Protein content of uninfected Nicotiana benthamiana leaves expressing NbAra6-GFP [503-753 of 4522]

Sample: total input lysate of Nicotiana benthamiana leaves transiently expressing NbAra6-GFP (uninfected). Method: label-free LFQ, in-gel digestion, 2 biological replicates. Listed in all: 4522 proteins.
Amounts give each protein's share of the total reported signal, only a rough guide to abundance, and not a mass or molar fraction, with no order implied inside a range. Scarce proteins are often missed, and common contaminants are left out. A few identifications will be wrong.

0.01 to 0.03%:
Gene or accession	Name
NbD000053.1	Partial, kirola-like (XP_016479544.1)
NbD000296.1	Partial, uncharacterized protein LOC109215327 (XP_019234913.1)
NbD000465.1	proteasome subunit beta type-6 (XP_019245712.1)
NbD000498.1	uncharacterized protein LOC109237049 (XP_019258838.1)
NbD000586.1	rhodanese-like domain-containing protein 9, chloroplastic (XP_016498374.1)
NbD000885.1	probable cytosolic oligopeptidase A (XP_019228215.1)
NbD000962.1	ribosomal protein 132 (plastid) (NP_054555.1)
NbD001170.1	non-specific lipid-transfer protein 1-like (XP_016510583.1)
NbD002170.1	diaminopimelate decarboxylase 1, chloroplastic-like (XP_016470536.1)
NbD002261.1	protein GrpE-like isoform X1 (XP_016493024.1)
NbD002350.1	actin-depolymerizing factor 2-like (XP_016503290.1)
NbD002549.1	NAD(P)H-quinone oxidoreductase subunit N, chloroplastic (XP_019232661.1)
NbD002660.1	nitrile-specifier protein 5 (XP_019241516.1)
NbD002830.1	CBS domain-containing protein CBSX1, chloroplastic-like (XP_016433343.1)
NbD002954.1	trypsin inhibitor 1 (XP_019254743.1)
NbD003022.1	60S ribosomal protein L30 (XP_019263094.1)
NbD003225.1	ATP-dependent Clp protease proteolytic subunit 6, chloroplastic (XP_019250451.1)
NbD003323.1	psbP-like protein 1, chloroplastic (XP_019252126.1)
NbD003572.1	cyanate hydratase isoform X1 (XP_016479958.1)
NbD003783.1	thylakoid lumenal 15 kDa protein 1, chloroplastic-like (XP_016438345.1)
NbD003994.1	50S ribosomal protein L6, chloroplastic-like (XP_016483153.1)
NbD004100.1	uncharacterized protein LOC109239224 (XP_019261309.1)
NbD004239.1	cyprosin-like (XP_019249655.1)
NbD004271.1	ras-related protein RABE1c-like (XP_016512277.1)
NbD004272.1	actin-depolymerizing factor 2 (XP_019254274.1)
NbD004296.1	mitochondrial carnitine/acylcarnitine carrier-like protein (XP_016510280.1)
NbD004315.1	ATP synthase subunit delta, mitochondrial (XP_019245358.1)
NbD004396.1	fructose-bisphosphate aldolase 1, chloroplastic-like (XP_016446340.1)
NbD004403.1	NADP-dependent D-sorbitol-6-phosphate dehydrogenase-like (XP_019239128.1)
NbD004611.1	PGR5-like protein 1A, chloroplastic (XP_019262345.1)
NbD004760.1	protochlorophyllide reductase-like (XP_016502073.1)
NbD005157.1	mitochondrial dicarboxylate/tricarboxylate transporter DTC-like (XP_019233444.1)
NbD005184.1	probable pyridoxal 5-phosphate synthase subunit PDX1 (XP_019262270.1)
NbD005227.1	30S ribosomal protein 3-1, chloroplastic-like (XP_009761787.1)
NbD005717.1	60S ribosomal protein L3 (XP_016465405.1)
NbD005961.1	calvin cycle protein CP12-1, chloroplastic-like (XP_019235066.1)
NbD006288.1	uncharacterized protein LOC109237976 (XP_019259938.1)
NbD006408.1	proteinase inhibitor I-B-like (XP_016467979.1)
NbD006438.1	alpha-xylosidase 1-like (XP_009597805.1)
NbD006906.1	membrane-associated protein VIPP1, chloroplastic isoform X1 (XP_009791029.1)
NbD007146.1	superoxide dismutase
NbD007403.1	small nuclear ribonucleoprotein E-like (XP_019255952.1)
NbD008159.1	Fen-interacting protein 3 (AHA42249.1)
NbD008287.1	protein COFACTOR ASSEMBLY OF COMPLEX C SUBUNIT B CCB3, chloroplastic (XP_019245776.1)
NbD008347.1	ATP-citrate synthase beta chain protein 2-like (XP_019257492.1)
NbD009133.1	14 kDa zinc-binding protein-like (XP_016491697.1)
NbD009301.1	protein CURVATURE THYLAKOID 1C, chloroplastic-like (XP_016513742.1)
NbD009482.1	serine hydroxymethyltransferase 4-like (XP_016434857.1)
NbD009596.1	V-type proton ATPase subunit C (XP_019232405.1)
NbD010023.1	S-adenosylmethionine synthase 2 (XP_019257462.1)
NbD010065.1	superoxide dismutase
NbD010539.1	magnesium-chelatase subunit ChlI, chloroplastic-like (XP_016460404.1)
NbD010720.1	stress-response A/B barrel domain-containing protein HS1 (XP_019245268.1)
NbD010954.1	hydroxyphenylpyruvate reductase-like (XP_019244102.1)
NbD011552.2	cysteine proteinase aleuran type (AAZ32410.1)
NbD011954.1	orfB protein (mitochondrion) (YP_173455.1)
NbD011985.1	glyoxylate/succinic semialdehyde reductase 1 (XP_019258080.1)
NbD012644.1	60S ribosomal protein L19-1 (XP_019247440.1)
NbD013237.1	GDP-mannose 3,5-epimerase 1-like (XP_019229151.1)
NbD013269.1	phosphoglucomutase, cytoplasmic (XP_019258608.1)
NbD014692.1	copper transport protein ATX1-like (XP_016443302.1)
NbD014838.1	Partial, 14 kDa zinc-binding protein (XP_019247755.1)
NbD015080.1	40S ribosomal protein S12-like isoform X1 (XP_019263609.1)
NbD015420.1	30S ribosomal protein S6 alpha, chloroplastic-like (XP_019243116.1)
NbD015437.1	glutamate dehydrogenase B (XP_016477941.1)
NbD015455.1	ankyrin repeat domain containing protein 2 (AIY62316.1)
NbD015998.1	prosaposin-like (XP_016470531.1)
NbD016140.1	uncharacterized protein LOC109243293 (XP_019265745.1)
NbD016523.1	phosphatase IMPL1, chloroplastic-like (XP_016503429.1)
NbD017054.1	mitochondrial outer membrane protein porin of 34 kDa-like (XP_019240499.1)
NbD017641.1	ATP-dependent Clp protease proteolytic subunit 4, chloroplastic-like (XP_016462562.1)
NbD017902.1	SCF ubiquitin ligase (AKQ53343.1)
NbD018114.1	ferredoxin--nitrite reductase, chloroplastic-like (XP_009628648.1)
NbD018339.1	20 kDa chaperonin, chloroplastic-like (XP_016443747.1)
NbD018500.1	phosphoglycerate kinase, cytosolic (XP_019255498.1)
NbD018767.1	isopentenyl-diphosphate Delta-isomerase I-like (XP_016511696.1)
NbD019219.1	leucine aminopeptidase 2, chloroplastic (XP_019246753.1)
NbD019701.1	probable small nuclear ribonucleoprotein G (XP_019237020.1)
NbD020789.1	heat shock protein 90-5, chloroplastic-like (XP_016462431.1)
NbD020879.1	glyoxylate/succinic semialdehyde reductase 2, chloroplastic (XP_019231955.1)
NbD021204.1	40S ribosomal protein S7 (XP_016460692.1)
NbD021374.1	remorin-like (XP_019225967.1)
NbD021451.1	LYR motif-containing protein 4 (XP_009761176.1)
NbD021768.1	probable xyloglucan endotransglucosylase/hydrolase protein 6 (XP_019225235.1)
NbD021873.1	14-3-3 protein 4 isoform X2 (XP_016512746.1)
NbD022460.1	chloroplast stem-loop binding protein of 41 kDa b, chloroplastic-like (XP_016455933.1)
NbD022859.1	chaperonin CPN60-2, mitochondrial-like (XP_019257550.1)
NbD023184.1	protein RETICULATA-RELATED 4, chloroplastic-like (XP_016439295.1)
NbD024360.1	chlorophyll a-b binding protein 21, chloroplastic-like (XP_019260207.1)
NbD024375.1	uncharacterized protein At2g34460, chloroplastic-like (XP_016500090.1)
NbD024878.1	60S ribosomal protein L36-2-like (XP_019235985.1)
NbD025141.1	ketol-acid reductoisomerase, chloroplastic (XP_019250546.1)
NbD025526.1	stress-response A/B barrel domain-containing protein At5g22580 (XP_019247420.1)
NbD025608.1	putative 4-hydroxy-4-methyl-2-oxoglutarate aldolase 3 (XP_016445163.1)
NbD025692.1	mitochondrial outer membrane protein porin 2-like (XP_019251353.1)
NbD026078.1	pectinesterase/pectinesterase inhibitor U1 (XP_019234085.1)
NbD026319.1	photosynthetic NDH subunit of subcomplex B 3, chloroplastic-like (XP_016496644.1)
NbD026434.1	pyruvate dehydrogenase E1 component subunit beta-1, mitochondrial (XP_019247358.1)
NbD026513.1	ATP-dependent Clp protease ATP-binding subunit CLPT1, chloroplastic-like (XP_019254543.1)
NbD026790.1	endochitinase 3 (XP_009594039.1)
NbD027492.1	biotin carboxylase 1, chloroplastic (XP_019261280.1)
NbD027529.1	methylecgonone reductase-like (XP_019265855.1)
NbD027560.1	luminal-binding protein 5 (XP_019237640.1)
NbD027578.1	adenosine kinase 2-like (XP_016467735.1)
NbD028043.1	glutathione transferase (AEI01103.1)
NbD028091.1	ATP synthase subunit d, mitochondrial (XP_019255361.1)
NbD028243.1	subtilisin-like protease SBT3.4 (XP_016513633.1)
NbD028682.1	nucleoside diphosphate kinase 2, chloroplastic (XP_016442628.1)
NbD028722.1	endoplasmin homolog (XP_009791518.1)
NbD028865.1	thioredoxin F-type, chloroplastic-like (XP_019263400.1)
NbD029385.1	14-3-3-like protein D (XP_016492295.1)
NbD029648.1	thioredoxin H-type (XP_016477624.1)
NbD029696.1	cysteine proteinase inhibitor A-like (XP_016435174.1)
NbD030590.1	prohibitin-1, mitochondrial (XP_019267506.1)
NbD030619.1	elongation factor G-2, chloroplastic (XP_019243766.1)
NbD030625.1	probable fructokinase-6, chloroplastic (XP_016510399.1)
NbD030930.1	beta-galactosidase 3-like (XP_016511053.1)
NbD031731.1	psbP domain-containing protein 3, chloroplastic-like (XP_016470833.1)
NbD031775.1	ras-related protein Rab7-like (XP_016464275.1)
NbD031832.1	NAD(P)H-quinone oxidoreductase subunit O, chloroplastic (XP_019229149.1)
NbD032243.1	non-specific lipid-transfer protein-like 1 (XP_016460444.1)
NbD032397.1	ATP-dependent Clp protease proteolytic subunit-related protein 2, chloroplastic (XP_009626154.1)
NbD032556.1	NADP-dependent glyceraldehyde-3-phosphate dehydrogenase (XP_019231097.1)
NbD033329.1	28 kDa ribonucleoprotein, chloroplastic (XP_016467882.1)
NbD033391.1	uncharacterized protein LOC109223204 (XP_019242967.1)
NbD033674.1	phosphoglucomutase, chloroplastic (XP_019236494.1)
NbD033715.1	prohibitin-3, mitochondrial-like (XP_019235752.1)
NbD034235.1	photosystem I reaction center subunit VI-2, chloroplastic-like (XP_016502662.1)
NbD034377.1	ATP synthase CF1 epsilon subunit (chloroplast) (YP_398869.1)
NbD034397.1	60S ribosomal protein L17-1-like (XP_019243539.1)
NbD034443.1	thioredoxin H-type 2 (XP_019229489.1)
NbD035156.1	serine carboxypeptidase-like 20 (XP_016504046.1)
NbD035387.1	haloacid dehalogenase-like hydrolase domain-containing protein At4g39970 (XP_016498902.1)
NbD035866.1	proteasome subunit alpha type-2-A-like (XP_019252346.1)
NbD036057.1	transketolase, chloroplastic-like (XP_019244962.1)
NbD036080.1	malate dehydrogenase
NbD036196.1	ferredoxin-thioredoxin reductase catalytic chain, chloroplastic (XP_019227263.1)
NbD036389.1	carbonic anhydrase, chloroplastic isoform X1 (XP_019237480.1)
NbD036398.1	50S ribosomal protein L12, chloroplastic (XP_019253732.1)
NbD036717.1	protein transport protein Sec61 subunit beta-like (XP_016497151.1)
NbD036935.1	14-3-3 protein 10 (XP_016499239.1)
NbD037117.1	cytochrome b-c1 complex subunit 7 (XP_016502714.1)
NbD037685.1	uncharacterized protein LOC107781179 (XP_016457333.1)
NbD037747.1	50S ribosomal protein L9, chloroplastic-like (XP_016498580.1)
NbD037846.1	protein TRI1-like (XP_016446485.1)
NbD038127.1	delta-1-pyrroline-5-carboxylate synthase-like isoform X1 (XP_016475785.1)
NbD038390.1	thylakoid lumenal 19 kDa protein, chloroplastic (XP_009612301.1)
NbD038396.1	peptidyl-prolyl cis-trans isomerase FKBP12-like (XP_016514534.1)
NbD038494.1	guanosine nucleotide diphosphate dissociation inhibitor 2-like (XP_016449493.1)
NbD038735.1	proteasome subunit alpha type-7 (XP_009757296.1)
NbD039389.1	chloroplast N receptor-interacting protein 1 (ACA79924.1)
NbD039463.1	14-3-3-like protein 16R (XP_019225398.1)
NbD039479.1	40S ribosomal protein S29 (XP_019263176.1)
NbD039516.1	bifunctional UDP-glucose 4-epimerase and UDP-xylose 4-epimerase 1 (XP_019263446.1)
NbD039553.1	tropinone reductase-like 3 (XP_019265292.1)
NbD039820.1	ras-related protein RABH1b (XP_016513211.1)
NbD039967.1	stress enhanced protein 1, chloroplastic-like (XP_016495253.1)
NbD039991.1	GTP-binding protein SAR1A-like (XP_019242733.1)
NbD040906.1	60S ribosomal protein L27a-3-like (XP_019247464.1)
NbD041382.1	6-phosphogluconate dehydrogenase, decarboxylating 1 (XP_009773725.1)
NbD041733.1	elongation factor 1-beta-like (XP_019232881.1)
NbD042159.1	40S ribosomal protein S8 (XP_016506572.1)
NbD042478.1	peroxidase N1 isoform X1 (XP_009782939.1)
NbD042968.1	phenazine biosynthesis-like domain-containing protein 1 (XP_009795628.1)
NbD042976.1	ferredoxin--NADP reductase, leaf-type isozyme, chloroplastic (XP_019227525.1)
NbD042990.1	60S ribosomal protein L34-like (XP_019262790.1)
NbD043609.1	proteinase inhibitor I-B (XP_016472460.1)
NbD043634.1	photosystem II reaction center Psb28 protein-like (XP_016442603.1)
NbD043824.1	actin (XP_019265019.1)
NbD043930.1	trypsin proteinase inhibitor precursor (ABA42892.1)
NbD043988.1	light-induced protein, chloroplastic (XP_016504394.1)
NbD044555.1	translation initiation factor IF-1, chloroplastic (XP_019258124.1)
NbD044592.1	thylakoid lumenal protein TL20.3, chloroplastic-like (XP_016492406.1)
NbD044596.1	non-symbiotic hemoglobin 2 (XP_019243348.1)
NbD044652.1	Aminocyclopropanecarboxylate oxidase (BAR72291.1)
NbD044751.1	mitochondrial outer membrane protein porin of 36 kDa-like (XP_019232966.1)
NbD044834.1	thioredoxin reductase NTRB-like (XP_019236930.1)
NbD044987.1	elongation factor TuA, chloroplastic (XP_016478946.1)
NbD045139.1	histone H2A.1 (XP_016435014.1)
NbD045712.1	V-type proton ATPase 16 kDa proteolipid subunit (XP_019240332.1)
NbD045772.1	cell division cycle protein 48 homolog (XP_016498748.1)
NbD046002.1	ruBisCO large subunit-binding protein subunit alpha (XP_009799931.1)
NbD046450.1	pathogenesis-related protein PR-10 (AIE17036.1)
NbD046721.1	stem-specific protein TSJT1-like (XP_009621189.1)
NbD046991.1	ribosomal protein L33 (plastid) (NP_054522.1)
NbD047411.1	40S ribosomal protein S7-like (XP_009784650.1)
NbD047505.1	thylakoid lumenal 15.0 kDa protein 2, chloroplastic-like (XP_016456921.1)
NbD047554.1	proteasome subunit beta type-2-A (XP_019253352.1)
NbD047959.1	3-isopropylmalate dehydrogenase, chloroplastic-like (XP_016494070.1)
NbD048090.1	pathogenesis-related protein PR-4B isoform X2 (XP_016440551.1)
NbD048481.1	proteasome subunit alpha type-6 (XP_016496808.1)
NbD049122.1	L-ascorbate peroxidase 1, cytosolic (XP_019227247.1)
NbD049215.1	2,3-bisphosphoglycerate-independent phosphoglycerate mutase (XP_019249235.1)
NbD049217.1	chloroplast PsbP3 precursor (AFH58003.1)
NbD049334.1	chlorophyll a-b binding protein 50, chloroplastic-like (XP_009782924.1)
NbD049492.1	allene oxide cyclase, chloroplastic-like (XP_019262165.1)
NbD049767.1	peptidyl-prolyl cis-trans isomerase Pin1 (XP_019232608.1)
NbD049789.1	S-norcoclaurine synthase 1-like (XP_019227307.1)
NbD050038.1	lichenase (XP_016495750.1)
NbD050151.1	V-type proton ATPase subunit a2-like (XP_019244694.1)
NbD050213.1	phosphoenolpyruvate carboxykinase
NbD050280.1	50S ribosomal protein L15, chloroplastic-like (XP_016442978.1)
NbD050307.1	ATP synthase delta chain, chloroplastic-like (XP_016503956.1)
NbD050321.1	28 kDa ribonucleoprotein, chloroplastic (XP_016458999.1)
NbD050869.1	60S ribosomal protein L27a-3 (XP_019243628.1)
NbD050929.1	ribosome-recycling factor, chloroplastic (XP_019234936.1)
NbD051054.1	60S acidic ribosomal protein P3-like (XP_019247243.1)
NbD051244.1	cyprosin-like (XP_016437141.1)
NbD051248.1	alpha-1,4-glucan-protein synthase
NbD052183.1	ribosomal protein S19 (chloroplast) (YP_398905.1)
NbD052330.1	outer envelope pore protein 16, chloroplastic (XP_019232819.1)
NbD052688.1	high-light-induced protein, chloroplastic (XP_009782529.1)
NbD053133.1	40S ribosomal protein S23 (XP_019263599.1)
NbD053224.1	probable lactoylglutathione lyase, chloroplastic isoform X1 (XP_019229129.1)
NbE03053524.1	3-isopropylmalate dehydratase small subunit 3-like (XP_016440406.1)
NbE03053860.1	uncharacterized protein LOC107760858 (XP_016434451.1)
NbE03054039.1	phosphoglucomutase, cytoplasmic-like isoform X1 (XP_019249948.1)
NbE03055645.1	rhodanese-like domain-containing protein 4, chloroplastic (XP_019243697.1)
NbE03055887.1	uncharacterized protein DDB_G0284459-like (XP_016453826.1)
NbE03056134.1	photosynthetic NDH subunit of lumenal location 2, chloroplastic-like isoform X1 (XP_016514240.1)
NbE03056876.1	elongation factor 1-delta 1-like isoform X1 (XP_009790695.1)
NbE03057038.1	uncharacterized protein LOC109225622 (XP_019245903.1)
NbE03058256.1	cytochrome c-like (XP_019266679.1)
NbE03058311.1	putative pterin-4-alpha-carbinolamine dehydratase (XP_016501179.1)
NbE03058663.1	protein TIC110, chloroplastic isoform X1 (XP_019243931.1)
NbE03058686.1	tocopherol O-methyltransferase, chloroplastic isoform X3 (XP_009802313.1)
NbE03058771.1	cytochrome c1-2, heme protein, mitochondrial-like (XP_016433559.1)
NbE03059908.1	peptidyl-prolyl cis-trans isomerase FKBP16-4, chloroplastic isoform X1 (XP_019250780.1)
NbE03060197.1	V-type proton ATPase subunit G 1 (XP_019247833.1)
NbE03061039.1	ATP synthase CF0 C subunit (plastid) (NP_054483.1)
NbE03061573.1	uncharacterized protein LOC104246394 (XP_009800507.1)
NbE03061583.1	rubisco accumulation factor 1.1, chloroplastic-like (XP_019259101.1)
NbE03061694.1	probable aquaporin TIP1-1 (XP_016496082.1)
NbE03062002.1	acyl carrier protein 1, chloroplastic-like (XP_009623173.1)
NbE03062563.1	50S ribosomal protein L12, chloroplastic (XP_016453427.1)
NbE05062918.1	uncharacterized protein LOC104243537 (XP_009797037.1)
NbE05063492.1	alanine aminotransferase 2, mitochondrial-like (XP_009783410.1)
NbE05066551.1	tripeptidyl-peptidase 2 isoform X1 (XP_009796711.1)
NbE05066818.1	peptide methionine sulfoxide reductase B5-like (XP_019224621.1)
NbE05066819.1	soluble inorganic pyrophosphatase 6, chloroplastic-like (XP_019224619.1)
NbE05067824.1	short-chain dehydrogenase TIC 32, chloroplastic-like (XP_016505838.1)
NbE05067996.1	glutathione S-transferase zeta class-like (XP_016510901.1)
NbE05068247.1	ribosomal protein L20 (plastid) (NP_054524.1)
NbE05068561.1	Partial, photosystem II protein D1 (plastid) (NP_054477.1)
NbE44069020.1	uncharacterized protein LOC107804349 isoform X1 (XP_016483720.1)
NbE44069613.1	photosynthetic NDH subunit of lumenal location 1, chloroplastic (XP_019253317.1)
NbE44069713.1	trypsin inhibitor 1-like (XP_019254742.1)
NbE44072382.1	40S ribosomal protein S27-2-like (XP_019265673.1)
NbE44072607.1	uncharacterized protein ycf37 (XP_019264802.1)
NbE44073574.1	ATP-dependent Clp protease ATP-binding subunit CLPT2, chloroplastic-like (XP_016459017.1)
NbE44074319.1	clathrin heavy chain 2-like (XP_016469196.1)